Golgi-targeted Mgat2-TurboID versus cytosolic V5-TurboID labeling from the fat body, Drosophila melanogaster larval hemolymph at the onset of wing disc repair

The larval fat body expressed either TurboID fused to the Golgi N-glycosylation enzyme Mgat2 or a V5-tagged TurboID without targeting signals, which stays in the cytosol and nucleus. Biotinylated proteins were pulled down from cell-free hemolymph of biotin-fed larvae at 0 h after a temperature-sensitive toxin had damaged the wing disc. The comparison highlights proteins labeled within the secretory pathway rather than in the cytosol.

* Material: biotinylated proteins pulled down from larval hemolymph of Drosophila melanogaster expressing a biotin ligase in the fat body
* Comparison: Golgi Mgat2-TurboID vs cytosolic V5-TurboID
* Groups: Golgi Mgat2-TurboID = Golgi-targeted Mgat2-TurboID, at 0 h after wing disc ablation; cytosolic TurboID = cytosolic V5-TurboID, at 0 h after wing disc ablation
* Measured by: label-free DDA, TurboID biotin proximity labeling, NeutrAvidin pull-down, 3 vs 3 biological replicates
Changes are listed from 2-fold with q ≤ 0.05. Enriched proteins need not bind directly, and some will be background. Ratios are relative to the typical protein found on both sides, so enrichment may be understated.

Of 227 proteins compared, 63 were enriched.

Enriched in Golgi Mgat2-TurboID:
GH07914p (BG:DS00941.11) [Q961T9]: 1200x, 3/3 agree, q=9e-06; Immune induced molecule 33, isoform A (IM33) [Q9VQT8]: 950x, 3/3 agree, q=7e-06; Protein disulfide-isomerase (Pdi) [X2JGP4]: 660x, 3/3 agree, q=9e-06; Neuropeptide-like 2, isoform C (Nplp2) [A0A0S0WH10]: 490x, 3/3 agree, q=7e-06; CD109 antigen (Tep2) [Q9NFV7]: 440x, 3/3 agree, q=2e-05; Larval serum protein 2, isoform B (Lsp2) [X2JCV2]: 370x, 3/3 agree, q=7e-06; Larval serum protein 1 alpha chain (Lsp1alpha) [P11995]: 370x, 3/3 agree, q=7e-06; Uncharacterized protein (Dmel\CG42846) [M9MRN7]: 340x, 3/3 agree, q=0.0002; Imaginal disk growth factor 6 (Idgf6) [Q23997]: 340x, 3/3 agree, q=6e-05; CG5390, isoform A (CG5390-RA) [Q9VL01]: 290x, 3/3 agree, q=9e-06; GH20802p (Dmel\CG2233) [Q9W3L4]: 270x, 3/3 agree, q=1e-05; CG5080, isoform A (CG5080) [Q7K3E2]: 260x, 3/3 agree, q=0.0002; HL01444p (NimB2) [Q7KTA1]: 250x, 3/3 agree, q=7e-06; Larval serum protein 1 beta, isoform B (Lsp1beta) [X2J8F5]: 150x, 3/3 agree, q=7e-06; GEO09079p1 (Obp99b) [D1FYT3]: 130x, 3/3 agree, q=2e-05.
Peptidoglycan-recognition protein SD (PGRP-SD) [Q9VS97]: 120x, 3/3 agree, q=3e-05; Protein disulfide-isomerase (ERp60) [Q3YMU0]: 97x, 3/3 agree, q=1e-05; CG2444, isoform A (CG2444) [Q9VYV6]: 90x, 3/3 agree, q=9e-06; Gelsolin (Gel) [Q07171]: 89x, 3/3 agree, q=2e-05; Phospholipase A2 (CG1672) [Q7JX94]: 80x, 3/3 agree, q=9e-06; Larval serum protein 1 gamma chain (Lsp1gamma) [P11997]: 67x, 3/3 agree, q=7e-06; Adenosine deaminase-related growth factor D (Adgf-D) [Q9VFS1]: 65x, 3/3 agree, q=2e-05; Transferrin 1, isoform A (Tsf1) [Q9VWV6]: 39x, 3/3 agree, q=2e-05; Endoribonuclease Arlr (Arlr) [Q9VZ49]: 38x, 3/3 agree, q=9e-06; Laminin subunit alpha (LanA) [Q00174]: 35x, 3/3 agree, q=0.002; BcDNA.GH07269 (Dmel\CG31705) [Q9VKG4]: 26x, 3/3 agree, q=0.0004; Cuticular protein 49Ac, isoform C (Cpr49Ac) [Q7JR69]: 20x, 3/3 agree, q=0.0001; Crossveinless d (cv-d) [Q9VF24]: 19x, 3/3 agree, q=0.0001; Apolipophorins (apolpp) [Q9V496]: 18x, 3/3 agree, q=7e-05; GH14572p (Gbp2) [Q7K533]: 14x, 3/3 agree, q=0.0003.
Fondue, isoform B (fon) [Q9VIX7]: 8.6x, 3/3 agree, q=0.002; GH10112p (nec) [Q7JWX3]: 7.6x, 3/3 agree, q=0.005; Fat-body protein 1 (Fbp1) [Q04691]: 6.4x, 3/3 agree, q=0.02; CG4408, isoform A (CG4408) [Q9VCM8]: 4.5x, 3/3 agree, q=0.002; Tiggrin, isoform B (Tig) [X2JDD7]: 4.3x, 3/3 agree, q=0.003; Tequila, isoform G (teq) [Q9VSU2]: 2.5x, 3/3 agree, q=0.004.

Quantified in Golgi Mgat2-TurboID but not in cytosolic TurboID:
Protein Turandot A (TotA) [Q8IN44]: 3/3 replicates; Sulfhydryl oxidase (CG4670) [Q7JQR3]: 3/3 replicates; GH11385p (Irc) [Q9VEP8]: 3/3 replicates; LP21446p (Dmel\CG18563) [Q9VJD6]: 3/3 replicates; RH15675p (Dmel\CG16713) [Q9VQT7]: 3/3 replicates; Niemann-Pick type C-2g, isoform A (Npc2g) [Q9VA42]: 3/3 replicates; Viking, isoform A (vkg) [Q9VMV5]: 3/3 replicates; Odorant-binding protein 99a (Obp99a) [D1FYH5]: 3/3 replicates; CG6687 protein (Spn88Eb) [Q9VFC1]: 3/3 replicates; Cystatin-like protein (Cys) [P23779]: 3/3 replicates; Collagen alpha-1(IV) chain (Col4a1) [P08120]: 3/3 replicates.
Chitinase-like protein Idgf2 (Idgf2) [Q9V3D4]: 3/3 replicates; Peptidase S1 domain-containing protein (CG30091) [A1ZA34]: 3/3 replicates; CG2918, isoform A (EG:25E8.1) [O46067]: 3/3 replicates; FI01422p (Spn43Ab) [A1Z6V5]: 3/3 replicates; Deoxyribonuclease II (DNaseII) [Q9VED8]: 3/3 replicates; Lectin-22C (lectin-22C) [B7YZU7]: 3/3 replicates; Alpha-mannosidase (LManII) [Q8IPB7]: 3/3 replicates; Ance-4, isoform A (Ance-4) [A1Z7M8]: 3/3 replicates; Phenoloxidase-activating factor 2 (SPH97) [Q9VZI5]: 3/3 replicates; Phenoloxidase-activating factor 2 (SPH93) [Q9VJD7]: 3/3 replicates; Serine protease Hayan (Hayan) [A8JUP7]: 3/3 replicates.
Melanization protease 1 (MP1) [A0A126GUP6]: 3/3 replicates; Gram-negative bacteria-binding protein 3 (GNBP3) [Q9NHA8]: 3/3 replicates; Glycoprotein 93 (Gp93) [Q9VAY2]: 3/3 replicates; CG8100, isoform A (Dmel\CG8100) [Q9VUC9]: 3/3 replicates; Laminin subunit gamma-1 (LanB2) [P15215]: 3/3 replicates.

The protein GH07914p, the immune peptide IM33, Pdi and the neuropeptide-like precursor Nplp2 show the largest gains. The thioester protein Tep2, PGRP-SD and NimB2 point to immune factors, and collagen IV chains (Col4a1 and Viking) were detected only with the Golgi ligase. The cytosolic ligase also reaches hemolymph and labels a separate set of mostly intracellular proteins, which are lower here.